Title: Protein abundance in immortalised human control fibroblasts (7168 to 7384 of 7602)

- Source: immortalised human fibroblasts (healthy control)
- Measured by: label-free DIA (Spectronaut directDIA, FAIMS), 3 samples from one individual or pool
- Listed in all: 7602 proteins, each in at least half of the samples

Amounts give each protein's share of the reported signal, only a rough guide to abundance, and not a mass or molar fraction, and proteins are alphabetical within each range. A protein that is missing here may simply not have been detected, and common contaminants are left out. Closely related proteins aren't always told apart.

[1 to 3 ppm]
ABCC10 (ATP-binding cassette sub-family C member 10); ABHD17C (Alpha/beta hydrolase domain-containing protein 17C); ABL2 (Tyrosine-protein kinase ABL2); ACSS3 (Acyl-CoA synthetase short-chain family member 3, mitochondrial); ADCK5 (Uncharacterized aarF domain-containing protein kinase 5); ADCY6 (Adenylate cyclase type 6); AGTPBP1 (Cytosolic carboxypeptidase 1); ALDH3B1 (Aldehyde dehydrogenase family 3 member B1); ALG12 (Dol-P-Man:Man(7)GlcNAc(2)-PP-Dol alpha-1,6-mannosyltransferase); ANKRD44 (Serine/threonine-protein phosphatase 6 regulatory ankyrin repeat subunit B); ANKS1A (Ankyrin repeat and SAM domain-containing protein 1A); AP5B1 (AP-5 complex subunit beta-1); APC (Adenomatous polyposis coli protein); ASB3 (Ankyrin repeat and SOCS box protein 3); ATAT1 (Alpha-tubulin N-acetyltransferase 1); ATG14 (Beclin 1-associated autophagy-related key regulator); ATP9B (Probable phospholipid-transporting ATPase IIB); ATPSCKMT (ATP synthase subunit C lysine N-methyltransferase); ATXN7L3 (Ataxin-7-like protein 3); BAZ2B (Bromodomain adjacent to zinc finger domain protein 2B); BBS2 (BBSome complex member BBS2); BCL9L (B-cell CLL/lymphoma 9-like protein); BICRA (BRD4-interacting chromatin-remodeling complex-associated protein); BLTP1 (Bridge-like lipid transfer protein family member 1).
BMAL1 (Basic helix-loop-helix ARNT-like protein 1); C2orf69 (Mitochondrial protein C2orf69); CASP8AP2 (CASP8-associated protein 2); CASTOR2 (Cytosolic arginine sensor for mTORC1 subunit 2); CBLB (E3 ubiquitin-protein ligase CBL-B); CCDC85B (Coiled-coil domain-containing protein 85B); CCNT2 (Cyclin-T2); CCSER2 (Serine-rich coiled-coil domain-containing protein 2); CD14 (Monocyte differentiation antigen CD14); CDC37L1 (Hsp90 co-chaperone Cdc37-like 1); CDC7 (Cell division cycle 7-related protein kinase); CEP120 (Centrosomal protein of 120 kDa); CEP170B (Centrosomal protein of 170 kDa protein B); CEP57 (Centrosomal protein of 57 kDa); CEP89 (Centrosomal protein of 89 kDa); CIBAR1 (CBY1-interacting BAR domain-containing protein 1); CMC4 (Cx9C motif-containing protein 4); CMIP (C-Maf-inducing protein); CMTR2 (Cap-specific mRNA (nucleoside-2'-O-)-methyltransferase 2); CNK3/IPCEF1/CNKSR3 (CNK3/IPCEF1 fusion protein); CRTC1 (CREB-regulated transcription coactivator 1); CTDSP2 (Carboxy-terminal domain RNA polymerase II polypeptide A small phosphatase 2); CYLD (Ubiquitin carboxyl-terminal hydrolase CYLD); CYP2S1 (Cytochrome P450 2S1).
DCP1B (mRNA-decapping enzyme 1B); DCP2 (m7GpppN-mRNA hydrolase); DDHD2 (Triacylglycerol hydrolase DDHD2); DENND4B (DENN domain-containing protein 4B); DEPDC7 (DEP domain-containing protein 7); DES (Desmin); DGKZ (Diacylglycerol kinase zeta); DNAJB9 (DnaJ homolog subfamily B member 9); DOCK6 (Dedicator of cytokinesis protein 6); DPF1 (Zinc finger protein neuro-d4); DPH2 (2-(3-amino-3-carboxypropyl)histidine synthase subunit 2); DPP7 (Dipeptidyl peptidase 2); DTX2 (Probable E3 ubiquitin-protein ligase DTX2); ENTR1 (Endosome-associated-trafficking regulator 1); EVI5L (EVI5-like protein); FAM169A (Soluble lamin-associated protein of 75 kDa); FAM180A (Protein FAM180A); FBXL2 (F-box/LRR-repeat protein 2); FBXL3 (F-box/LRR-repeat protein 3); FBXO5 (F-box only protein 5); FEZ2 (Fasciculation and elongation protein zeta-2); FIG4 (Polyphosphoinositide phosphatase); FIS1 (Mitochondrial fission 1 protein); FKBPL (FK506-binding protein-like).
FNIP1 (Folliculin-interacting protein 1); FOXP4 (Forkhead box protein P4); FSD1 (Fibronectin type III and SPRY domain-containing protein 1); FUNDC1 (FUN14 domain-containing protein 1); GAB1 (GRB2-associated-binding protein 1); GEM (GTP-binding protein GEM); GIGYF1 (GRB10-interacting GYF protein 1); GMPR (GMP reductase 1); GRK5 (G protein-coupled receptor kinase 5); HDAC4 (Histone deacetylase 4); HDDC3 (Guanosine-3',5'-bis(diphosphate) 3'-pyrophosphohydrolase MESH1); HERC3 (Probable E3 ubiquitin-protein ligase HERC3); HIGD2A (HIG1 domain family member 2A, mitochondrial); HLA-F (HLA class I histocompatibility antigen, alpha chain F); HMGN5 (High mobility group nucleosome-binding domain-containing protein 5); IBTK (Inhibitor of Bruton tyrosine kinase); IFT140 (Intraflagellar transport protein 140 homolog); IFT172 (Intraflagellar transport protein 172 homolog); IFT20 (Intraflagellar transport protein 20 homolog); IFT80 (Intraflagellar transport protein 80 homolog); IGFBP2 (Insulin-like growth factor-binding protein 2); IRS1 (Insulin receptor substrate 1); JADE3 (Protein Jade-3); KATNBL1 (KATNB1-like protein 1).
KBTBD2 (Kelch repeat and BTB domain-containing protein 2); KHDC4 (KH homology domain-containing protein 4); KIRREL3 (Kin of IRRE-like protein 3); KIT (Mast/stem cell growth factor receptor Kit); KLF16 (Krueppel-like factor 16); KLF3 (Krueppel-like factor 3); KLHL36 (Kelch-like protein 36); KMT2E (Inactive histone-lysine N-methyltransferase 2E); LAGE3 (EKC/KEOPS complex subunit LAGE3); LCMT2 (tRNA wybutosine-synthesizing protein 4); LIN54 (Protein lin-54 homolog); MAN2C1 (Alpha-mannosidase 2C1); MAP3K5 (Mitogen-activated protein kinase kinase kinase 5); MBTD1 (MBT domain-containing protein 1); MCC (Colorectal mutant cancer protein); MCM8 (DNA helicase MCM8); Mgu (Uroporphyrinogen-III synthase); MNT (Max-binding protein MNT); MROH1 (Maestro heat-like repeat-containing protein family member 1); MSANTD7 (Myb/SANT-like DNA-binding domain-containing protein 7); MTERF1 (Transcription termination factor 1, mitochondrial); MYSM1 (Deubiquitinase MYSM1); NAA16 (N-alpha-acetyltransferase 16, NatA auxiliary subunit); NBEAL1 (Neurobeachin-like protein 1).
NEMP2 (Nuclear envelope integral membrane protein 2); NLRP1 (NACHT, LRR and PYD domains-containing protein 1); NOCT (Nocturnin); NRBP2 (Nuclear receptor-binding protein 2); NRGN (Neurogranin); NTNG1 (Netrin-G1); NUDT12 (NAD-capped RNA hydrolase NUDT12); OGG1 (N-glycosylase/DNA lyase); OSBPL1A (Oxysterol-binding protein-related protein 1); PAG1 (Phosphoprotein associated with glycosphingolipid-enriched microdomains 1); PALB2 (Partner and localizer of BRCA2); PCDHGA12 (Protocadherin gamma-A12); PDE8A (High affinity cAMP-specific and IBMX-insensitive 3',5'-cyclic phosphodiesterase 8A); PDRG1 (p53 and DNA damage-regulated protein 1); PIAS4 (E3 SUMO-protein ligase PIAS4); PJA2 (E3 ubiquitin-protein ligase Praja-2); PLAU (Urokinase-type plasminogen activator); PLCB4 (1-phosphatidylinositol 4,5-bisphosphate phosphodiesterase beta-4); PLCL2 (Inactive phospholipase C-like protein 2); PLEKHH3 (Pleckstrin homology domain-containing family H member 3); PMS2 (Mismatch repair endonuclease PMS2); PNPLA2 (Patatin-like phospholipase domain-containing protein 2); POGK (Pogo transposable element with KRAB domain); POLH (DNA polymerase eta).
POLR2M (DNA-directed RNA polymerase II subunit GRINL1A); PPP1R15B (Protein phosphatase 1 regulatory subunit 15B); PPP1R3D (Protein phosphatase 1 regulatory subunit 3D); PPP2R3B (Serine/threonine-protein phosphatase 2A regulatory subunit B'' subunit beta); PPP2R3C (Serine/threonine-protein phosphatase 2A regulatory subunit B'' subunit gamma); PREX1 (Phosphatidylinositol 3,4,5-trisphosphate-dependent Rac exchanger 1 protein); PTOV1 (Prostate tumor-overexpressed gene 1 protein); RALGAPA1 (Ral GTPase-activating protein subunit alpha-1); RAPGEF1 (Rap guanine nucleotide exchange factor 1); RBMS3 (RNA-binding motif, single-stranded-interacting protein 3); RCBTB1 (RCC1 and BTB domain-containing protein 1); RCE1 (CAAX prenyl protease 2); RFWD3 (E3 ubiquitin-protein ligase RFWD3); RGS20 (Regulator of G-protein signaling 20); RMDN2 (Regulator of microtubule dynamics protein 2); RNF115 (E3 ubiquitin-protein ligase RNF115); RNF150 (RING finger protein 150); RPS6KC1 (Ribosomal protein S6 kinase delta-1); RTTN (Rotatin); RUNX1T1 (Protein CBFA2T1); SEPHS2 (Selenide, water dikinase 2); SHQ1 (Protein SHQ1 homolog); SIRT5 (NAD-dependent protein deacylase sirtuin-5, mitochondrial); SLC12A6 (Solute carrier family 12 member 6).
SLC25A14 (Brain mitochondrial carrier protein 1); SLC7A4 (Cationic amino acid transporter 4); SOWAHC (Ankyrin repeat domain-containing protein SOWAHC); SP4 (Transcription factor Sp4); SRP19 (Signal recognition particle 19 kDa protein); SS18L1 (Calcium-responsive transactivator); SSH2 (Protein phosphatase Slingshot homolog 2); ST3GAL5 (Lactosylceramide alpha-2,3-sialyltransferase); SVIL (Supervillin); TAF1C (TATA box-binding protein-associated factor RNA polymerase I subunit C); TBC1D22A (TBC1 domain family member 22A); TBC1D25 (TBC1 domain family member 25); TBC1D7 (TBC1 domain family member 7); TBC1D8B (TBC1 domain family member 8B); TCHP (Trichoplein keratin filament-binding protein); TCTN2 (Tectonic-2); TEP1 (Telomerase protein component 1); TFE3 (Transcription factor E3); TLR3 (Toll-like receptor 3); TMEM260 (Protein O-mannosyl-transferase TMEM260); TNFRSF11B (Tumor necrosis factor receptor superfamily member 11B); TNK2 (Activated CDC42 kinase 1); TOM1L1 (TOM1-like protein 1); TRAF3IP1 (TRAF3-interacting protein 1).
TSC22D1 (TSC22 domain family protein 1); TTPAL (Alpha-tocopherol transfer protein-like); TUBGCP5 (Gamma-tubulin complex component 5); ULK1 (Serine/threonine-protein kinase ULK1); ULK3 (Serine/threonine-protein kinase ULK3); USP40 (Ubiquitin carboxyl-terminal hydrolase 40); USP53 (Ubiquitin carboxyl-terminal hydrolase 53); VPS54 (Vacuolar protein sorting-associated protein 54); VWA1 (von Willebrand factor A domain-containing protein 1); WDR41 (WD repeat-containing protein 41); WIPF1 (WAS/WASL-interacting protein family member 1); ZBED6 (Zinc finger BED domain-containing protein 6); ZBTB4 (Zinc finger and BTB domain-containing protein 4); ZCRB1 (Zinc finger CCHC-type and RNA-binding motif-containing protein 1); ZDHHC18 (Palmitoyltransferase ZDHHC18); ZFAND5 (AN1-type zinc finger protein 5); ZNF280D (Zinc finger protein 280D); ZNF316 (Zinc finger protein 316); ZNF330 (Zinc finger protein 330); ZNF444 (Zinc finger protein 444); ZNF446 (Zinc finger protein 446); ZNF646 (Zinc finger protein 646); ZNF664 (Zinc finger protein 664); ZNF770 (Zinc finger protein 770).
ZNF865 (Zinc finger protein 865).